== PA14_65720, Putative lipoprotein, Pseudomonas aeruginosa [A0A0H2ZIJ5] ==

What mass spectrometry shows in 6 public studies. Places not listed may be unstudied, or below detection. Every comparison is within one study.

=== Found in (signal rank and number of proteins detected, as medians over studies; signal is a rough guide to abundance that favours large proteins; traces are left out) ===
cultured cells; #1100 of 2600 (6 studies, 820 to 1500)
pellicle biofilm; #940 of 1800 (1 study)

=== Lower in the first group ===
nutrient-replete growth vs 48 h nitrogen starvation — Pseudomonas aeruginosa UCBPP-PA14 cells in MOPS minimal medium — 2.1-fold (n=4)